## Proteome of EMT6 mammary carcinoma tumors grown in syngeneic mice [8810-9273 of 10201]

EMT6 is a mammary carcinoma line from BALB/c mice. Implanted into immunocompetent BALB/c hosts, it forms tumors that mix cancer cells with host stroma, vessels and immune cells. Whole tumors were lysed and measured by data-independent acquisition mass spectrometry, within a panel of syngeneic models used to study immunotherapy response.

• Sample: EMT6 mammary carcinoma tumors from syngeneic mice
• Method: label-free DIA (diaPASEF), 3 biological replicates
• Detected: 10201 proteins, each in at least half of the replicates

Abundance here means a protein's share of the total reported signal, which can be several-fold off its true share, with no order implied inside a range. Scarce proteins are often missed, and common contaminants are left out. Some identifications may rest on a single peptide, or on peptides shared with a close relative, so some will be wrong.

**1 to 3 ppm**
Gene	Accession
A4galt	Q67BJ4
Aasdh	Q80WC9
Abcb4	P21440
Abcc10	Q8R4P9
Acap1	Q8K2H4
Ackr1	Q9QUI6
Acot11	Q8VHQ9
Acvrl1	Q61288
Adamts12	Q811B3
Adck2	Q6NSR3
Adcy6	Q01341
Adgra2	Q91ZV8
Adhfe1	Q8R0N6
Adnp2	Q8CHC8
Adra2a	Q01338
Ahsp	Q9CY02
Aldh3b2	E9Q3E1
Alkbh8	Q80Y20
Amn1	B8JKV0
Amotl2	Q8K371
Ampd1	Q3V1D3
Ang	P21570
Ankrd13c	Q3UX43
Ankrd39	Q9D2X0
Apbb1	Q9QXJ1
Apex2	Q68G58
Arhgap26	Q6ZQ82
Arhgap39	P59281
Arhgef37	A1IGU4
Arid3a	Q62431
Arid5a	Q3U108
Arl5b	Q9D4P0
Armc7	Q3UJZ3
Arsg	Q3TYD4
Asb11	Q9CQ31
Asxl1	P59598
Atad5	Q4QY64
Atf6	F6VAN0
Atg14	Q8CDJ3
Atp2b2	Q9R0K7
Avpi1	Q9D7H4
Axin1	O35625
B3galnt2	Q8BG28
B4galt4	Q9JJ04
Bach1	P97302
Bahd1	Q497V6
Bbs1	Q3V3N7
Bche	Q03311
Bcl6	P41183
Bok	O35425
Brwd3	A2AHJ4
C1rl	Q3UZ09
C2cd3	Q52KB6
Cacnb1	Q8R3Z5
Cadm4	Q8R464
Catsperg2	C6KI89
Cavin4	A2AMM0
Cbx4	O55187
Ccdc117	Q6PB51
Ccdc80	Q8R2G6
Ccl12	Q62401
Ccnd2	P30280
Ccndbp1	Q3TVC7
Cd22	P35329
Cd244	Q07763
Cd300lg	Q1ERP8
Cd79b	P15530
Cd80	Q00609
Cd99l2	Q8BIF0
Cdca2	Q14B71
Cdin1	Q3U4G0
Cdpf1	Q8R3A2
Cebpg	P53568
Cenpi	Q8K1K4
Cenpu	Q8C4M7
Cep162	Q6ZQ06
Cep350	E9Q309
Cep68	Q8C0D9
Cep78	Q6IRU7
Cep97	Q9CZ62
Cfap300	Q8CC70
Chst1	Q9EQC0
Ckap2l	Q7TS74
Cldn12	Q9ET43
Cntnap2	Q9CPW0
Cntrl	A2AL36
Cox17	P56394
Cpeb4	Q7TN98
Cradd	O88843
Creb3l2	Q8BH52
Creb5	Q8K1L0
Crim1	Q9JLL0
Crppa	Q5RJG7
Csf2rb	P26955
Csrp3	P50462
Custos	Q3UY34
Cxcl16	Q8BSU2
Cyb5d2	Q5SSH8
Cyp2f2	P33267
D8Ertd738e	Q8R1F0
Dagla	Q6WQJ1
Dapk1	Q80YE7
Dapp1	Q9QXT1
Dcaf11	Q91VU6
Dcp1b	Q3U564
Dcx	O88809
Ddit4	Q9D3F7
Dennd1c	Q8CFK6
Depdc7	Q91WS7
Det1	Q9D0A0
Dffb	O54788
Dgcr2	P98154
Dipk1b	Q99ML4
Disp1	Q3TDN0
Dlg2	Q91XM9
Dna2	Q6ZQJ5
Dnaaf2	Q8BPI1
Dnaaf9	Q7TT23
Dolk	Q8R2Y3
Donson	Q9QXP4
Dpep2	Q8C255
Dram1	Q9DC58
Dsc2	P55292
Dtl	Q3TLR7
Dusp14	Q9JLY7
Eapp	Q5BU09
Ear1	P97426
Ebf3	O08791
Egr1	P08046
Elapor2	Q3UZV7
Elmo3	Q8BYZ7
Eurl	Q9D7G4
Evpl	Q9D952
F8	Q06194
Fam174a	Q9D3L0
Fam193b	Q3U2K0
Fam221a	Q8C790
Fam222b	Q6P539
Fanca	Q9JL70
Fancl	Q9CR14
Fastkd1	Q6DI86
Fbh1	Q8K2I9
Fbrs	Q8R089
Fbxo9	Q8BK06
Fem1c	Q8CEF1
Fgd2	Q8BY35
Fgf21	Q9JJN1
Fhip2b	Q80YR2
Firrm	Q3TQQ9
Fli1	P26323
Flt4	P35917
Fundc1	Q9DB70
Galnt6	Q8C7U7
Gas6	Q61592
Gen1	Q8BMI4
Gigyf1	Q99MR1
Glcci1	Q8K3I9
Gria4	Q9Z2W8
Grk3	Q3UYH7
Gse1	Q3U3C9
Gstcd	Q5RL51
Gtdc1	Q8BW56
Gucy1b1	O54865
Hddc3	Q9D114
Herpud2	Q9JJC9
Hlcs	Q920N2
Hmcn2	A2AJ76
Hoatz	Q80Y73
Hs6st1	Q9QYK5
Htra3	Q9D236
Hyal1	Q91ZJ9
Ift46	Q9DB07
Ift80	Q8K057
Ighv1-84	P06327
Ikzf5	Q8BU00
Il12rb1	Q60837
Il15ra	Q60819
Il1r1	P13504
Il3ra	P26952
Immp1l	Q9CQU8
Ing3	Q8VEK6
Ino80d	Q66JY2
Inpp4b	Q6P1Y8
Insc	Q3HNM7
Irak1	Q62406
Irf1	P15314
Irf7	P70434
Irs2	P81122
Jade2	Q6ZQF7
Jak2	Q62120
Jarid2	Q62315
Jmjd7	P0C872
Jph2	Q9ET78
Kansl1	Q80TG1
Kat2b	Q9JHD1
Kctd3	Q8BFX3
Kdelr1	Q99JH8
Kdm4c	Q8VCD7
Kif18b	Q6PFD6
Kif3c	O35066
Kif7	B7ZNG0
Klf16	P58334
Klf5	Q9Z0Z7
Klhl15	A2AAX3
Kmt2e	Q3UG20
Kmt5a	Q2YDW7
Krt20	Q9D312
Ksr1	Q61097
Lama2	Q60675
Lbh	Q9CX60
Lhpp	Q9D7I5
Limch1	Q3UH68
Limk1	P53668
Lmbr1	Q9JIT0
Lrif1	Q8CDD9
Lrp6	O88572
Lto1	Q8CH62
Lyrm7	Q9DA03
Lyrm9	Q3UN90
Manea	Q6NXH2
Map3k11	Q80XI6
Mapk11	Q9WUI1
Mbip	Q99LQ1
Mcm10	Q0VBD2
Med19	Q8C1S0
Megf6	Q80V70
Mfsd9	Q8C0T7
Mga	A2AWL7
Mical3	Q8CJ19
Micu3	Q9CTY5
Milr1	Q3TB92
Mllt10	O54826
Mme	Q61391
Mmp13	P33435
Mogat2	Q80W94
Mpnd	Q3TV65
Msl1	Q6PDM1
Mtbp	Q8BJS8
Mterf2	Q8BKY8
Mtfr2	Q8VED8
Mtmr11	Q3V1L6
Mttp	O08601
Mup1	P11588
Mup3	P04939
Mybpc2	Q5XKE0
Myc	P01108
Mzb1	Q9D8I1
Naa80	Q9R123
Nadsyn1	Q711T7
Narf	Q9CYQ7
Ndor1	A2AI05
Ndufaf6	A2AIL4
Ndufaf8	A2AMZ4
Neil1	Q8K4Q6
Neil3	Q8K203
Nek1	P51954
Net1	Q9Z206
Nfatc2ip	O09130
Nfkbil1	O88995
Nod1	Q8BHB0
Nrxn2	E9Q7X7
Nsd1	O88491
Nudt12	Q9DCN1
Nudt18	Q3U2V3
Nufip1	Q9QXX8
Osr1	Q9WVG7
P01643	P01643
Padi2	Q08642
Papolg	Q6PCL9
Paqr3	Q6TCG8
Paqr7	Q80ZE4
Pax3	P24610
Pax6	P63015
Pbx3	O35317
Pcgf6	Q99NA9
Pdcd1	Q02242
Pdgfrl	Q6PE55
Peg3	Q3URU2
Pex7	P97865
Phf19	Q9CXG9
Phf21a	Q6ZPK0
Phkg1	P07934
Pigp	Q9JHG1
Pik3r5	Q5SW28
Pilra	Q2YFS3
Pinx1	Q9CZX5
Pja2	Q80U04
Pknox1	O70477
Pkp4	Q68FH0
Plcb2	A3KGF7
Plekha7	Q3UIL6
Plekhg2	Q6KAU7
Plekhh2	Q8C115
Pms2	P54279
Podxl	Q9R0M4
Pold4	Q9CWP8
Poli	Q6R3M4
Polrmt	Q8BKF1
Ppm1d	Q9QZ67
Ppm1m	Q8BU27
Prelid3b	Q9CYY7
Prkce	P16054
Prorp	Q8JZY4
Prr12	E9PYL2
Psen2	Q61144
Pstk	Q8BP74
Ptgir	P43252
Ptpdc1	Q6NZK8
Ptpn4	Q9WU22
Q149G0	Q149G0
Q8K039	Q8K039
Q8VCE4	Q8VCE4
Q99KU6	Q99KU6
Q9D2X8	Q9D2X8
Rab11fip2	G3XA57
Rad9a	Q9Z0F6
Radx	Q8C779
Ranbp6	Q8BIV3
Rapgef3	Q8VCC8
Rassf7	Q9DD19
Rbm18	Q9CR83
Rbm20	Q3UQS8
Rbmx	Q9WV02
Rbmy/Rbmyf9	O35698
Recql4	Q75NR7
Recql5	Q8VID5
Resf1	Q5DTW7
Rffl	Q6ZQM0
Rftn2	Q8CHX7
Rit1	P70426
Rlim	Q9WTV7
Rnf146	Q9CZW6
Rnf166	Q3U9F6
Rnf19a	P50636
Rnf19b	A2A7Q9
Rnf4	Q9QZS2
Rnls	A7RDN6
Rogdi	Q3TDK6
Ror2	Q9Z138
Rubcn	Q80U62
Rusc1	Q8BG26
Rxrg	P28705
Rxylt1	Q8VDX6
Ryr2	E9Q401
S100g	P97816
S100pbp	Q9D5K4
Sash1	P59808
Sass6	Q80UK7
Satb2	Q8VI24
Sec14l2	Q99J08
Sec22a	Q8BH47
Serpina7	P61939
Sesn1	P58006
Setd5	Q5XJV7
Sfmbt2	Q5DTW2
Sgsm3	Q8VCZ6
Shpk	Q9D5J6
Siah2	Q06986
Sirt3	Q8R104
Ska1	Q9CPV1
Slc22a4	Q9Z306
Slc35e2a	Q8C811
Slc45a4	Q0P5V9
Slc66a1	Q8C4N4
Slc66a2	Q80XM9
Slc7a4	Q8BLQ7
Slc9a7	Q8BLV3
Slco2b1	Q8BXB6
Slco4c1	Q8BGD4
Smim29	Q8R043
Smug1	Q6P5C5
Smyd4	Q8BTK5
Snapc4	Q8BP86
Sned1	Q70E20
Speg	Q62407
Spire2	Q8K1S6
Spop	Q6ZWS8
Spry1	Q9QXV9
Spsb2	O88838
Srpx2	Q8R054
St6galnac2	P70277
St8sia4	Q64692
Stab2	Q8R4U0
Stap2	Q8R0L1
Suv39h1	O54864
Szrd1	Q6NXN1
Taf11	Q99JX1
Tafazzin	Q91WF0
Tbc1d10c	Q8C9V1
Tbc1d14	Q8CGA2
Tbc1d31	Q6NXY1
Tcaf2	Q921K8
Tcf12	Q61286
Tec	P24604
Terf1	P70371
Tfr2	Q9JKX3
Thap4	Q6P3Z3
Thnsl2	Q80W22
Thsd4	Q3UTY6
Tle4	Q62441
Tlr1	Q9EPQ1
Tlr4	Q9QUK6
Tlr6	Q9EPW9
Tmbim1	Q8BJZ3
Tmem132a	Q922P8
Tmem38a	Q3TMP8
Tmem40	Q4FJU9
Tmub2	Q3V209
Tnfaip1	O70479
Tnfsf12	O54907
Tnn	Q80Z71
Tnni2	P13412
Tpd52l1	O54818
Trim8	Q99PJ2
Trpm6	Q8CIR4
Trpt1	Q8K3A2
Trub2	Q91WG3
Tspan15	F7BWT7
Tspan33	Q8R3S2
Tstd2	Q3U269
Ttc39a	A2ACP1
Ttyh2	Q3TH73
Tubg2	Q8VCK3
Tulp4	Q9JIL5
Tyro3	P55144
Tyw3	Q8BSA9
Ulk1	O70405
Ung	P97931
Usp37	Q8C0R0
Vldlr	P98156
Wasf1	Q8R5H6
Wdsub1	Q9D0I6
Wipf2	Q6PEV3
Wnt7b	P28047
Wrap73	Q9JM98
Xiap	Q60989
Yaf2	Q99LW6
Yod1	Q8CB27
Zbtb14	Q08376
Zbtb43	Q9DAI4
Zdhhc12	Q8VC90
Zdhhc8	Q5Y5T5
Zfand2b	Q91X58
Zfp120	Q8BZW4
Zfp2	P08043
Zfp26	P10076
Zfp58	P16372
Zfp64	Q99KE8
Zfp809	G3X9G7
Zfp90	Q61967
Zfyve21	Q8VCM3
Zkscan1	Q8BGS3
Zmat3	O54836
Znf263	Q8CF60
Znf451	Q8C0P7
Znf48	Q3US17
Znf532	Q6NXK2
Znf574	Q8BY46
Znf672	Q99LH4
Znf703	P0CL69
Znhit1	Q8R331
Znrf1	Q91V17
Zscan2	Q07230
Zscan26	Q5RJ54